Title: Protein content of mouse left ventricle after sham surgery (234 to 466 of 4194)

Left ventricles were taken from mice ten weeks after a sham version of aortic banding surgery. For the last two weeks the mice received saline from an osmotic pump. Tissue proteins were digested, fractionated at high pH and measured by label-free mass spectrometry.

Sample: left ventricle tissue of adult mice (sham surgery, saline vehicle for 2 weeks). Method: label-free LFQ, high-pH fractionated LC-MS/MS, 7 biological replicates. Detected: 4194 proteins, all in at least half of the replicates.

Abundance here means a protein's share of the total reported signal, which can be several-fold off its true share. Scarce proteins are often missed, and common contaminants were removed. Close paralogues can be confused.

rank,symbol,protein,abundance (%)
234,Cd36,Platelet glycoprotein 4,0.071
235,Fgb,Fibrinogen beta chain,0.071
236,Des,Desmin,0.07
237,Hspb6,Heat shock protein beta-6,0.07
238,Coq8a,"Atypical kinase COQ8A, mitochondrial",0.07
239,Plin4,Perilipin-4,0.069
240,Atp5mj,"ATP synthase F(0) complex subunit j, mitochondrial",0.069
241,Pdia3,Protein disulfide-isomerase A3,0.069
242,Ndufa7,NADH dehydrogenase [ubiquinone] 1 alpha subcomplex subunit 7,0.068
243,Clybl,"Citramalyl-CoA lyase, mitochondrial",0.068
244,Gstm2,Glutathione S-transferase Mu 2,0.068
245,Oat,"Ornithine aminotransferase, mitochondrial",0.068
246,Slc25a13,"Electrogenic aspartate/glutamate antiporter SLC25A13, mitochondrial",0.068
247,Ndufs3,"NADH dehydrogenase [ubiquinone] iron-sulfur protein 3, mitochondrial",0.067
248,Ndufb4,NADH dehydrogenase [ubiquinone] 1 beta subcomplex subunit 4,0.066
249,Anxa5,Annexin A5,0.065
250,Suclg2,"Succinate--CoA ligase [GDP-forming] subunit beta, mitochondrial",0.065
251,Hint1,Adenosine 5'-monophosphoramidase HINT1,0.065
252,Dbi,Acyl-CoA-binding protein,0.065
253,Hibadh,"3-hydroxyisobutyrate dehydrogenase, mitochondrial",0.065
254,Serpina3k,Serine protease inhibitor A3K,0.063
255,Uba1,Ubiquitin-like modifier-activating enzyme 1,0.063
256,Letm1,Mitochondrial proton/calcium exchanger protein,0.063
257,Auh,"Methylglutaconyl-CoA hydratase, mitochondrial",0.062
258,Ndufs8,"NADH dehydrogenase [ubiquinone] iron-sulfur protein 8, mitochondrial",0.062
259,Pfn1,Profilin-1,0.061
260,Wdr1,WD repeat-containing protein 1,0.061
261,Atp1b1,Sodium/potassium-transporting ATPase subunit beta-1,0.061
262,Lama2,Laminin subunit alpha-2,0.061
263,Afg3l2,Mitochondrial inner membrane m-AAA protease component AFG3L2,0.061
264,Ppp2r1a,Serine/threonine-protein phosphatase 2A 65 kDa regulatory subunit A alpha isoform,0.061
265,Gsto1,Glutathione S-transferase omega-1,0.061
266,Selenbp1/Selenbp2,Methanethiol oxidase,0.06
267,Hsp90b1,Endoplasmin,0.059
268,Ndufab1,"Acyl carrier protein, mitochondrial",0.059
269,Lgals1,Galectin-1,0.059
270,Ak2,"Adenylate kinase 2, mitochondrial",0.059
271,Npepps,Puromycin-sensitive aminopeptidase,0.059
272,Acad10,Acyl-CoA dehydrogenase family member 10,0.059
273,P4hb,Protein disulfide-isomerase,0.059
274,Mmut,"Methylmalonyl-CoA mutase, mitochondrial",0.057
275,Hspa4,Heat shock 70 kDa protein 4,0.057
276,H1-0,Histone H1.0,0.057
277,Hsd17b10,3-hydroxyacyl-CoA dehydrogenase type-2,0.056
278,Ndufb9,NADH dehydrogenase [ubiquinone] 1 beta subcomplex subunit 9,0.056
279,Apoa2,Apolipoprotein A-II,0.056
280,Ehd2,EH domain-containing protein 2,0.056
281,Atp5if1,"ATPase inhibitor, mitochondrial",0.055
282,Ywhaz,14-3-3 protein zeta/delta,0.055
283,Cfl1,Cofilin-1,0.055
284,Ppa2,"Inorganic pyrophosphatase 2, mitochondrial",0.054
285,Cavin2,Caveolae-associated protein 2,0.054
286,Myh3,Myosin-3,0.054
287,Ak3,"GTP:AMP phosphotransferase AK3, mitochondrial",0.054
288,Gc,Vitamin D-binding protein,0.054
289,Pdgfrb,Platelet-derived growth factor receptor beta,0.053
290,Cavin4,Caveolae-associated protein 4,0.053
291,Grpel1,"GrpE protein homolog 1, mitochondrial",0.053
292,Lamc1,Laminin subunit gamma-1,0.052
293,Mug1,Murinoglobulin-1,0.052
294,Aldh5a1,"Succinate-semialdehyde dehydrogenase, mitochondrial",0.052
295,Pdlim5,PDZ and LIM domain protein 5,0.051
296,Calm3/Calm2/Calm1,Calmodulin-3,0.051
297,Hspg2,Basement membrane-specific heparan sulfate proteoglycan core protein,0.051
298,Vdac3,Non-selective voltage-gated ion channel VDAC3,0.051
299,Hmgb1,High mobility group protein B1,0.05
300,Stip1,Stress-induced-phosphoprotein 1,0.05
301,Cfl2,Cofilin-2,0.05
302,Lamb1,Laminin subunit beta-1,0.05
303,Dpysl2,Dihydropyrimidinase-related protein 2,0.05
304,Arhgdia,Rho GDP-dissociation inhibitor 1,0.049
305,Kng1,Kininogen-1,0.049
306,Ctsd,Cathepsin D,0.048
307,Adh5,Alcohol dehydrogenase class-3,0.048
308,Bsg,Basigin,0.048
309,Scp2,Sterol carrier protein 2,0.047
310,Mtatp8,ATP synthase F(0) complex subunit 8,0.047
311,Ndufs4,"NADH dehydrogenase [ubiquinone] iron-sulfur protein 4, mitochondrial",0.047
312,Cat,Catalase,0.047
313,Hint2,Adenosine 5'-monophosphoramidase HINT2,0.047
314,Ehd4,EH domain-containing protein 4,0.047
315,Ddt,D-dopachrome decarboxylase,0.046
316,Plin3,Perilipin-3,0.046
317,Eci2,Enoyl-CoA delta isomerase 2,0.046
318,Kgd4,Alpha-ketoglutarate dehydrogenase component 4,0.045
319,Rps3a,Small ribosomal subunit protein eS1,0.045
320,Ndufb7,NADH dehydrogenase [ubiquinone] 1 beta subcomplex subunit 7,0.045
321,Hnrnpa2b1,Heterogeneous nuclear ribonucleoproteins A2/B1,0.044
322,Nampt,Nicotinamide phosphoribosyltransferase,0.044
323,Ndufa13,NADH dehydrogenase [ubiquinone] 1 alpha subcomplex subunit 13,0.044
324,Gdi2,Rab GDP dissociation inhibitor beta,0.044
325,Apool,MICOS complex subunit Mic27,0.043
326,Iars2,"Isoleucine--tRNA ligase, mitochondrial",0.043
327,Eef1d,Elongation factor 1-delta,0.043
328,Dnm1l,Dynamin-1-like protein,0.043
329,Hsp90aa1,Heat shock protein HSP 90-alpha,0.043
330,Ndufb5,"NADH dehydrogenase [ubiquinone] 1 beta subcomplex subunit 5, mitochondrial",0.042
331,Idh1,Isocitrate dehydrogenase [NADP] cytoplasmic,0.042
332,Flna,Filamin-A,0.042
333,Rpl4,Large ribosomal subunit protein uL4,0.041
334,Ndufc2,NADH dehydrogenase [ubiquinone] 1 subunit C2,0.041
335,Eif5a,Eukaryotic translation initiation factor 5A-1,0.041
336,Plec,Plectin,0.041
337,Fam162a,Protein FAM162A,0.04
338,Spr,Sepiapterin reductase,0.04
339,Bcat2,"Branched-chain-amino-acid aminotransferase, mitochondrial",0.039
340,Serpina1a,Alpha-1-antitrypsin 1-1,0.038
341,Ndufs7,"NADH dehydrogenase [ubiquinone] iron-sulfur protein 7, mitochondrial",0.038
342,Trap1,"Heat shock protein 75 kDa, mitochondrial",0.038
343,Mif,Macrophage migration inhibitory factor,0.038
344,Rpl7a,Large ribosomal subunit protein eL8,0.037
345,Apoa4,Apolipoprotein A-IV,0.037
346,Cltc,Clathrin heavy chain 1,0.036
347,Eprs1,Bifunctional glutamate/proline--tRNA ligase,0.036
348,Cct4,T-complex protein 1 subunit delta,0.036
349,Ctnna1,Catenin alpha-1,0.036
350,Cbr1,Carbonyl reductase [NADPH] 1,0.036
351,Serpinc1,Antithrombin-III,0.036
352,Tcp1,T-complex protein 1 subunit alpha,0.036
353,Ktn1,Kinectin,0.036
354,Map4,Microtubule-associated protein 4,0.035
355,Hspb7,Heat shock protein beta-7,0.035
356,Sec31b,Protein transport protein Sec31B,0.035
357,Rps8,Small ribosomal subunit protein eS8,0.035
358,Cct8,T-complex protein 1 subunit theta,0.035
359,Dsp,Desmoplakin,0.034
360,Ehd1,EH domain-containing protein 1,0.034
361,Ttr,Transthyretin,0.034
362,Rnh1,Ribonuclease inhibitor,0.034
363,Jph2,Junctophilin-2,0.034
364,Pcbp1,Poly(rC)-binding protein 1,0.034
365,Rpl7,Large ribosomal subunit protein uL30,0.034
366,Fkbp3,Peptidyl-prolyl cis-trans isomerase FKBP3,0.034
367,Calr,Calreticulin,0.034
368,Ccdc25,Coiled-coil domain-containing protein 25,0.034
369,Lap3,Cytosol aminopeptidase,0.033
370,Mylk3,Myosin light chain kinase 3,0.033
371,Ca2,Carbonic anhydrase 2,0.033
372,Gstp1,Glutathione S-transferase P 1,0.033
373,Ckb,Creatine kinase B-type,0.033
374,Cbr4,3-oxoacyl-[acyl-carrier-protein] reductase,0.033
375,Sorbs2,Sorbin and SH3 domain-containing protein 2,0.033
376,Serpina3m,Serine protease inhibitor A3M,0.033
377,Clip1,CAP-Gly domain-containing linker protein 1,0.033
378,Taco1,Translational activator of cytochrome c oxidase 1,0.033
379,Ndufb3,NADH dehydrogenase [ubiquinone] 1 beta subcomplex subunit 3,0.032
380,Actg1,"Actin, cytoplasmic 2",0.032
381,Unc45b,Protein unc-45 homolog B,0.032
382,H1-4,Histone H1.4,0.032
383,Txnrd2,"Thioredoxin reductase 2, mitochondrial",0.032
384,Rpl8,Large ribosomal subunit protein uL2,0.032
385,Txn,Thioredoxin,0.032
386,Adk,Adenosine kinase,0.032
387,Hnrnpk,Heterogeneous nuclear ribonucleoprotein K,0.032
388,Fhl1,Four and a half LIM domains protein 1,0.031
389,Cct5,T-complex protein 1 subunit epsilon,0.031
390,Gfm1,"Elongation factor G, mitochondrial",0.031
391,Tpt1,Translationally-controlled tumor protein,0.031
392,Acad8,"Isobutyryl-CoA dehydrogenase, mitochondrial",0.031
393,C1qbp,"Complement component 1 Q subcomponent-binding protein, mitochondrial",0.031
394,Cct2,T-complex protein 1 subunit beta,0.031
395,Rps9,Small ribosomal subunit protein uS4,0.031
396,Gpd1,"Glycerol-3-phosphate dehydrogenase [NAD(+)], cytoplasmic",0.031
397,Esd,S-formylglutathione hydrolase,0.031
398,Atad3a,ATPase family AAA domain-containing protein 3A,0.031
399,Rps4x,Small ribosomal subunit protein eS4,0.031
400,Akr7a2,Aflatoxin B1 aldehyde reductase member 2,0.031
401,Ndufb1,NADH dehydrogenase [ubiquinone] 1 beta subcomplex subunit 1,0.03
402,Serpinb6,Serpin B6,0.03
403,Mrpl12,Large ribosomal subunit protein bL12m,0.03
404,Plg,Plasminogen,0.03
405,Glod4,Glyoxalase domain-containing protein 4,0.03
406,Cox6a2,"Cytochrome c oxidase subunit 6A2, mitochondrial",0.03
407,Tagln2,Transgelin-2,0.03
408,Glo1,Lactoylglutathione lyase,0.03
409,Serpina1e,Alpha-1-antitrypsin 1-5,0.03
410,Maob,Amine oxidase [flavin-containing] B,0.03
411,Adprhl1,Inactive ADP-ribosyltransferase ARH2,0.03
412,Rpsa,Small ribosomal subunit protein uS2,0.03
413,Rpl10/Rpl10l,Large ribosomal subunit protein uL16,0.03
414,Akr1b8,Aldose reductase-related protein 2,0.029
415,Pdcd6ip,Programmed cell death 6-interacting protein,0.029
416,Taldo1,Transaldolase,0.029
417,Rpl5,Large ribosomal subunit protein uL18,0.029
418,Rplp2,Large ribosomal subunit protein P2,0.029
419,Mpc1,Mitochondrial pyruvate carrier 1,0.029
420,Rtn4ip1,"NAD(P)H oxidoreductase RTN4IP1, mitochondrial",0.029
421,Tagln,Transgelin,0.029
422,Cct6a,T-complex protein 1 subunit zeta,0.029
423,Pc,"Pyruvate carboxylase, mitochondrial",0.029
424,Vapb,Vesicle-associated membrane protein-associated protein B,0.029
425,Slmap,Sarcolemmal membrane-associated protein,0.029
426,Acadsb,"Short/branched chain specific acyl-CoA dehydrogenase, mitochondrial",0.029
427,Fis1,Mitochondrial fission 1 protein,0.029
428,Mtco2,Cytochrome c oxidase subunit 2,0.029
429,Grhpr,Glyoxylate reductase/hydroxypyruvate reductase,0.029
430,Atp1a2,Sodium/potassium-transporting ATPase subunit alpha-2,0.029
431,Abhd11,sn-1-specific diacylglycerol lipase ABHD11,0.029
432,Rps19,Small ribosomal subunit protein eS19,0.029
433,Tgm2,Protein-glutamine gamma-glutamyltransferase 2,0.029
434,Cct3,T-complex protein 1 subunit gamma,0.029
435,Rpl6,Large ribosomal subunit protein eL6,0.028
436,Pmpca,Mitochondrial-processing peptidase subunit alpha,0.028
437,Bag3,BAG family molecular chaperone regulator 3,0.028
438,Timm44,Mitochondrial import inner membrane translocase subunit TIM44,0.028
439,Isoc2a,Isochorismatase domain-containing protein 2A,0.028
440,Rps3,Small ribosomal subunit protein uS3,0.028
441,Adss1,Adenylosuccinate synthetase isozyme 1,0.028
442,Coq6,"Ubiquinone biosynthesis monooxygenase COQ6, mitochondrial",0.028
443,Cct7,T-complex protein 1 subunit eta,0.027
444,Coq3,"Ubiquinone biosynthesis O-methyltransferase, mitochondrial",0.027
445,Actn4,Alpha-actinin-4,0.027
446,Tuba1c,Tubulin alpha-1C chain,0.027
447,Reep5,Receptor expression-enhancing protein 5,0.027
448,Rps2,Small ribosomal subunit protein uS5,0.027
449,Serpina3n,Serine protease inhibitor A3N,0.027
450,H2bc4/H2bc9/H2bc18/…,Histone H2B type 1-C/E/G,0.026
451,Ces1d,Carboxylesterase 1D,0.026
452,Cfh,Complement factor H,0.026
453,Txlnb,Beta-taxilin,0.026
454,Cox17,Cytochrome c oxidase copper chaperone,0.026
455,Apoe,Apolipoprotein E,0.026
456,H2ac20/Hist2h2aa1,Histone H2A type 2-C,0.026
457,Plpbp,Pyridoxal phosphate homeostasis protein,0.026
458,Me3,"NADP-dependent malic enzyme, mitochondrial",0.025
459,Paics,Bifunctional phosphoribosylaminoimidazole carboxylase/phosphoribosylaminoimidazole succinocarboxamide synthetase,0.025
460,Tpm4,Tropomyosin alpha-4 chain,0.025
461,Eef1g,Elongation factor 1-gamma,0.025
462,Psap,Prosaposin,0.025
463,Fermt2,Fermitin family homolog 2,0.025
464,Gpd1l,Glycerol-3-phosphate dehydrogenase 1-like protein,0.025
465,Sirt5,"NAD-dependent protein deacylase sirtuin-5, mitochondrial",0.025
466,Bckdha,"2-oxoisovalerate dehydrogenase subunit alpha, mitochondrial",0.025